== CG32444 – Aldose 1-epimerase, Drosophila melanogaster ==

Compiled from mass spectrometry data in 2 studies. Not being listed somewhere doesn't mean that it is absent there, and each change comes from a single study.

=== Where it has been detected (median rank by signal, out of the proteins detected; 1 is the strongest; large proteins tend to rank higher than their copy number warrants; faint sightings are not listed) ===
- male accessory gland — no. 550 of 1500 (1 study)
- whole body — no. 1000 of 3100 (1 study)
- female reproductive tract — no. 930 of 1700 (1 study)